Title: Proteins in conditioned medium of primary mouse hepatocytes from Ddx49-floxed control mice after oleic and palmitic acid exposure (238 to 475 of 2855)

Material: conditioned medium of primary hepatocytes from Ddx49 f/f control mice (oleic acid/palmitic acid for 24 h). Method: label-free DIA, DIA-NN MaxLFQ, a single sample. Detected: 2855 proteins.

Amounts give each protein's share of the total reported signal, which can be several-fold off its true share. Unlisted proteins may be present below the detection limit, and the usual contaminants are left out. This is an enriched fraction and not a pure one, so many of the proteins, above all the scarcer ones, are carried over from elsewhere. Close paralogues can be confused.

238. Large ribosomal subunit protein bL12m (Mrpl12); 0.075%
239. Dihydropteridine reductase (Qdpr); 0.074%
240. Small ribosomal subunit protein eS28 (Rps28); 0.074%
241. Mitochondrial import inner membrane translocase subunit Tim8 A (Timm8a1); 0.073%
242. Glutamate--cysteine ligase catalytic subunit (Gclc); 0.072%
243. Parkinson disease protein 7 homolog (Park7); 0.072%
244. Interferon regulatory factor 6 (Irf6); 0.072%
245. Laminin subunit alpha-1 (Lama1); 0.072%
246. Purine nucleoside phosphorylase (Pnp); 0.071%
247. Electron transfer flavoprotein subunit beta (Etfb); 0.07%
248. Calmodulin-1 (Calm1/Calm2/Calm3); 0.07%
249. Progranulin (Grn); 0.069%
250. Cathepsin Z (Ctsz); 0.069%
251. Aldehyde dehydrogenase 1A1 (Aldh1a1); 0.069%
252. Kynurenine--oxoglutarate transaminase 1 (Kyat1); 0.069%
253. Protein NDRG2 (Ndrg2); 0.069%
254. Phosphoglycerate kinase 1 (Pgk1); 0.068%
255. Radixin (Rdx); 0.068%
256. Heat shock protein 75 kDa, mitochondrial (Trap1); 0.067%
257. 14-3-3 protein epsilon (Ywhae); 0.067%
258. Serine/arginine-rich splicing factor 1 (Srsf1); 0.066%
259. Small ribosomal subunit protein eS8 (Rps8); 0.066%
260. N(G),N(G)-dimethylarginine dimethylaminohydrolase 1 (Ddah1); 0.065%
261. Dihydropyrimidinase (Dpys); 0.065%
262. Small ribosomal subunit protein eS1 (Rps3a); 0.063%
263. Isocitrate dehydrogenase [NADP] cytoplasmic (Idh1); 0.063%
264. Small ribosomal subunit protein uS11 (Rps14); 0.063%
265. Metalloproteinase inhibitor 1 (Timp1); 0.062%
266. Myosin light polypeptide 6 (Myl6); 0.062%
267. Protein SET (Set); 0.062%
268. Transport and Golgi organization protein 1 homolog (Mia3); 0.062%
269. Complement C2 (C2); 0.061%
270. Apolipoprotein F (Apof); 0.06%
271. N-acetyltaurine hydrolase (Pter); 0.06%
272. Phenylalanine-4-hydroxylase (Pah); 0.06%
273. 4-hydroxy-2-oxoglutarate aldolase, mitochondrial (Hoga1); 0.059%
274. Dihydropyrimidine dehydrogenase [NADP(+)] (Dpyd); 0.059%
275. Centrosomal protein of 290 kDa (Cep290); 0.059%
276. Coagulation factor XII (F12); 0.058%
277. Fumarate hydratase, mitochondrial (Fh); 0.058%
278. Eukaryotic translation initiation factor 3 subunit A (Eif3a); 0.058%
279. Large ribosomal subunit protein eL13 (Rpl13); 0.058%
280. Glutathione S-transferase omega-1 (Gsto1); 0.058%
281. Myeloid-derived growth factor (Mydgf); 0.058%
282. Serine hydrolase BPHL (Bphl); 0.057%
283. Plastin-2 (Lcp1); 0.056%
284. Carbonic anhydrase 5A, mitochondrial (Ca5a); 0.056%
285. Small ribosomal subunit protein eS6 (Rps6); 0.056%
286. ATP synthase peripheral stalk subunit d, mitochondrial (Atp5pd); 0.056%
287. Mitochondrial import inner membrane translocase subunit Tim13 (Timm13); 0.056%
288. SEC14-like protein 2 (Sec14l2); 0.055%
289. Cytochrome c oxidase subunit 5A, mitochondrial (Cox5a); 0.055%
290. Cytosolic non-specific dipeptidase (Cndp2); 0.054%
291. Cathepsin D (Ctsd); 0.054%
292. Glutathione S-transferase A1 (Gsta1); 0.054%
293. Glutathione S-transferase theta-3 (Gstt3); 0.053%
294. Electrogenic aspartate/glutamate antiporter SLC25A13, mitochondrial (Slc25a13); 0.052%
295. Small ribosomal subunit protein uS19 (Rps15); 0.052%
296. Maleylacetoacetate isomerase (Gstz1); 0.051%
297. Cytochrome c oxidase subunit 4 isoform 1, mitochondrial (Cox4i1); 0.051%
298. N-acyl-aromatic-L-amino acid amidohydrolase (carboxylate-forming) (Acy3); 0.051%
299. Barrier-to-autointegration factor (Banf1); 0.05%
300. Adenosine 5'-monophosphoramidase HINT1 (Hint1); 0.05%
301. Aspartate dehydrogenase domain-containing protein (Aspdh); 0.05%
302. Formin-binding protein 1 (Fnbp1); 0.05%
303. 1-phosphatidylinositol 4,5-bisphosphate phosphodiesterase eta-2 (Plch2); 0.05%
304. Stress-induced-phosphoprotein 1 (Stip1); 0.049%
305. NADH dehydrogenase [ubiquinone] iron-sulfur protein 5 (Ndufs5); 0.049%
306. Glycine cleavage system H protein, mitochondrial (Gcsh); 0.049%
307. Hepatocyte growth factor activator serine protease (Hgfac); 0.049%
308. Cystatin-C (Cst3); 0.049%
309. ATP-citrate synthase (Acly); 0.048%
310. Plectin (Plec); 0.048%
311. Small ribosomal subunit protein eS12 (Rps12); 0.048%
312. Prolow-density lipoprotein receptor-related protein 1 (Lrp1); 0.048%
313. Alpha-actinin-3 (Actn3/Actn4/Actn1/…); 0.048%
314. Spectrin beta chain, non-erythrocytic 1 (Sptbn1); 0.048%
315. Heterogeneous nuclear ribonucleoproteins C1/C2 (Hnrnpc); 0.048%
316. Filamin-B (Flnb); 0.048%
317. Cystathionine beta-synthase (Cbs); 0.047%
318. Aldo-keto reductase family 1 member A1 (Akr1a1); 0.047%
319. Galectin-3-binding protein (Lgals3bp); 0.047%
320. Isovaleryl-CoA dehydrogenase, mitochondrial (Ivd); 0.046%
321. Cytochrome c oxidase subunit 7A2, mitochondrial (Cox7a2); 0.046%
322. Calumenin (Calu); 0.045%
323. Peroxiredoxin-2 (Prdx2); 0.045%
324. Profilin-1 (Pfn1); 0.045%
325. Protein disulfide-isomerase A5 (Pdia5); 0.045%
326. Ornithine aminotransferase, mitochondrial (Oat); 0.045%
327. Aspartyl aminopeptidase (Dnpep); 0.045%
328. Rho GDP-dissociation inhibitor 1 (Arhgdia); 0.045%
329. Proteasome subunit alpha type-6 (Psma6); 0.045%
330. Inorganic pyrophosphatase (Ppa1); 0.044%
331. Membrane-associated progesterone receptor component 1 (Pgrmc1); 0.044%
332. Acetyl-coenzyme A synthetase, cytoplasmic (Acss2); 0.044%
333. Splicing factor 3B subunit 3 (Sf3b3); 0.044%
334. Large ribosomal subunit protein eL27 (Rpl27); 0.044%
335. Serum amyloid A-1 protein (Saa1); 0.044%
336. Gelsolin (Gsn); 0.044%
337. Heterogeneous nuclear ribonucleoprotein H (Hnrnph1); 0.044%
338. Acylcarnitine hydrolase (Ces2c); 0.044%
339. Delta(3,5)-Delta(2,4)-dienoyl-CoA isomerase, mitochondrial (Ech1); 0.043%
340. Major urinary protein 20 (Mup20); 0.043%
341. Protein MIX23 (Mix23); 0.043%
342. Large ribosomal subunit protein uL30 (Rpl7); 0.043%
343. Ganglioside GM2 activator (Gm2a); 0.043%
344. Plastin-3 (Pls3); 0.042%
345. UV excision repair protein RAD23 homolog B (Rad23b); 0.042%
346. 14-3-3 protein zeta/delta (Ywhaz); 0.042%
347. Probable imidazolonepropionase (Amdhd1); 0.042%
348. C4b-binding protein (C4bpa); 0.042%
349. Glyoxalase domain-containing protein 4 (Glod4); 0.041%
350. Phosphatidylcholine-sterol acyltransferase (Lcat); 0.041%
351. Galactose mutarotase (Galm); 0.041%
352. 4-trimethylaminobutyraldehyde dehydrogenase (Aldh9a1); 0.041%
353. Phosphoglycerate mutase 1 (Pgam1); 0.041%
354. Lamina-associated polypeptide 2, isoforms beta/delta/epsilon/gamma (Tmpo); 0.041%
355. Ester hydrolase C11orf54 homolog (Ester); 0.041%
356. N-acetylmuramoyl-L-alanine amidase (Pglyrp2); 0.041%
357. Proteasome subunit beta type-1 (Psmb1); 0.04%
358. Estradiol 17 beta-dehydrogenase 5 (Akr1c6); 0.04%
359. Acyl carrier protein, mitochondrial (Ndufab1); 0.04%
360. Proteasome subunit alpha type-1 (Psma1); 0.039%
361. Frataxin, mitochondrial (Fxn); 0.039%
362. NADP-dependent malic enzyme (Me1); 0.039%
363. Serine hydroxymethyltransferase, cytosolic (Shmt1); 0.039%
364. Proteasome subunit alpha type-5 (Psma5); 0.039%
365. C-reactive protein (Crp); 0.039%
366. Endoplasmic reticulum resident protein 29 (Erp29); 0.039%
367. NPC intracellular cholesterol transporter 2 (Npc2); 0.039%
368. Acetyl-CoA acetyltransferase, mitochondrial (Acat1); 0.038%
369. UPF0606 protein KIAA1549 (Kiaa1549); 0.038%
370. Cytochrome c oxidase subunit NDUFA4 (Ndufa4); 0.038%
371. Complement C1s-1 subcomponent (C1s1); 0.038%
372. Mitochondrial import inner membrane translocase subunit Tim9 (Timm9); 0.038%
373. Phosphatidylinositol-glycan-specific phospholipase D (Gpld1); 0.038%
374. Vinculin (Vcl); 0.037%
375. Fatty acid-binding protein 5 (Fabp5); 0.037%
376. Proprotein convertase subtilisin/kexin type 9 (Pcsk9); 0.037%
377. Heat shock 70 kDa protein 4 (Hspa4); 0.036%
378. Beta-2-microglobulin (B2m); 0.036%
379. Haloacid dehalogenase-like hydrolase domain-containing protein 3 (Hdhd3); 0.036%
380. Protein-glutamine gamma-glutamyltransferase 2 (Tgm2); 0.036%
381. Small ribosomal subunit protein eS19 (Rps19); 0.036%
382. Peptidyl-prolyl cis-trans isomerase F, mitochondrial (Ppif); 0.036%
383. Nascent polypeptide-associated complex subunit alpha, muscle-specific form (Naca); 0.036%
384. H-2 class I histocompatibility antigen, K-B alpha chain (H2-K1); 0.036%
385. Large ribosomal subunit protein eL18 (Rpl18); 0.036%
386. Peroxisomal multifunctional enzyme type 2 (Hsd17b4); 0.035%
387. Epidermal growth factor receptor (Egfr); 0.035%
388. Oxygen-dependent coproporphyrinogen-III oxidase, mitochondrial (Cpox); 0.035%
389. Protein Z-dependent protease inhibitor (Serpina10); 0.035%
390. Fibulin-1 (Fbln1); 0.035%
391. 4-aminobutyrate aminotransferase, mitochondrial (Abat); 0.035%
392. Complement C1r-A subcomponent (C1ra); 0.035%
393. Sideroflexin-1 (Sfxn1); 0.035%
394. 6-phosphogluconolactonase (Pgls); 0.035%
395. High mobility group protein B1 (Hmgb1); 0.034%
396. Clathrin light chain B (Cltb); 0.034%
397. 2-hydroxyacyl-CoA lyase 1 (Hacl1); 0.034%
398. Large ribosomal subunit protein uL1 (Rpl10a); 0.034%
399. Citramalyl-CoA lyase, mitochondrial (Clybl); 0.034%
400. Mannan-binding lectin serine protease 2 (Masp2); 0.034%
401. Phosphoglycerate kinase 2 (Pgk2/Pgk1); 0.034%
402. Persulfide dioxygenase ETHE1, mitochondrial (Ethe1); 0.034%
403. Glutathione synthetase (Gss); 0.034%
404. Carboxypeptidase Q (Cpq); 0.034%
405. Stress-70 protein, mitochondrial (Hspa9); 0.034%
406. Thioredoxin reductase 1, cytoplasmic (Txnrd1); 0.033%
407. Coiled-coil domain-containing protein 171 (Ccdc171); 0.033%
408. Polycystin-1-like protein 2 (Pkd1l2); 0.033%
409. Formimidoyltransferase-cyclodeaminase (Ftcd); 0.033%
410. Clathrin light chain A (Clta); 0.033%
411. 2-aminomuconic semialdehyde dehydrogenase (Aldh8a1); 0.033%
412. Ribonuclease inhibitor (Rnh1); 0.033%
413. Epiplakin (Eppk1); 0.033%
414. Interleukin-1 receptor accessory protein (Il1rap); 0.033%
415. Peroxisomal coenzyme A diphosphatase NUDT7 (Nudt7); 0.033%
416. Eukaryotic translation initiation factor 5A-1 (Eif5a); 0.032%
417. Coagulation factor XIII B chain (F13b); 0.032%
418. NADH dehydrogenase [ubiquinone] iron-sulfur protein 6, mitochondrial (Ndufs6); 0.032%
419. Proliferation-associated protein 2G4 (Pa2g4); 0.032%
420. Coagulation factor IX (F9); 0.032%
421. Leukotriene A-4 hydrolase (Lta4h); 0.032%
422. Lumican (Lum); 0.032%
423. Large ribosomal subunit protein uL15 (Rpl27a); 0.032%
424. Clathrin heavy chain 1 (Cltc); 0.032%
425. Histone deacetylase 4 (Hdac4); 0.032%
426. Glutathione reductase, mitochondrial (Gsr); 0.032%
427. Proteasome activator complex subunit 1 (Psme1); 0.032%
428. Dihydrolipoyllysine-residue succinyltransferase component of 2-oxoglutarate dehydrogenase complex, mitochondrial (Dlst); 0.032%
429. Cytochrome b-c1 complex subunit 6, mitochondrial (Uqcrh); 0.031%
430. Secreted phosphoprotein 24 (Spp2); 0.031%
431. Dolichyl-diphosphooligosaccharide--protein glycosyltransferase subunit 1 (Rpn1); 0.031%
432. Pyruvate kinase PKLR (Pklr); 0.031%
433. Alpha-amylase 1 (Amy1); 0.031%
434. Cofilin-1 (Cfl1); 0.031%
435. Guanidino acid hydrolase, mitochondrial (Agmat); 0.03%
436. Isochorismatase domain-containing protein 2A (Isoc2a); 0.03%
437. Small ribosomal subunit protein uS13 (Rps18); 0.03%
438. LIM and SH3 domain protein 1 (Lasp1); 0.03%
439. Complement C1s-1 subcomponent (C1s2/C1s1); 0.03%
440. Protein CREG1 (Creg1); 0.03%
441. Aminoacylase-1 (Acy1); 0.03%
442. Endoplasmic reticulum resident protein 44 (Erp44); 0.03%
443. Large ribosomal subunit protein uL11 (Rpl12); 0.03%
444. Aldehyde oxidase 3 (Aox3); 0.03%
445. Basigin (Bsg); 0.03%
446. Large ribosomal subunit protein uL2 (Rpl8); 0.03%
447. Large ribosomal subunit protein uL10 (Rplp0); 0.029%
448. Deubiquitinase MYSM1 (Mysm1); 0.029%
449. V-type proton ATPase subunit S1 (Atp6ap1); 0.029%
450. Cholinesterase (Bche); 0.029%
451. Hepatoma-derived growth factor (Hdgf); 0.029%
452. NADH-cytochrome b5 reductase 3 (Cyb5r3); 0.029%
453. Hsc70-interacting protein (St13); 0.029%
454. Acyl-coenzyme A synthetase ACSM1, mitochondrial (Acsm1); 0.029%
455. Phenazine biosynthesis-like domain-containing protein 1 (Pbld1); 0.029%
456. Biotinidase (Btd); 0.028%
457. Lysophosphatidic acid phosphatase type 6 (Acp6); 0.028%
458. GrpE protein homolog 1, mitochondrial (Grpel1); 0.028%
459. Carboxylesterase 1E (Ces1e); 0.028%
460. Small ribosomal subunit protein eS25 (Rps25); 0.028%
461. Large ribosomal subunit protein uL22 (Rpl17); 0.027%
462. Thioredoxin domain-containing protein 12 (Txndc12); 0.027%
463. Eukaryotic translation initiation factor 2 subunit 1 (Eif2s1); 0.027%
464. Bifunctional epoxide hydrolase 2 (Ephx2); 0.027%
465. Cell division cycle protein 27 homolog (Cdc27); 0.027%
466. Receptor-type tyrosine-protein phosphatase F (Ptprf); 0.027%
467. Threonine--tRNA ligase 1, cytoplasmic (Tars1); 0.027%
468. Myosin-14 (Myh14); 0.027%
469. Glutathione S-transferase theta-2 (Gstt2); 0.027%
470. Alpha-1-acid glycoprotein 2 (Orm2/Orm1); 0.027%
471. Adrenodoxin, mitochondrial (Fdx1); 0.027%
472. Plexin-B2 (Plxnb2); 0.027%
473. Dipeptidyl peptidase 4 (Dpp4); 0.027%
474. Leucine-rich repeat-containing protein 59 (Lrrc59); 0.027%
475. Large ribosomal subunit protein uL13 (Rpl13a); 0.027%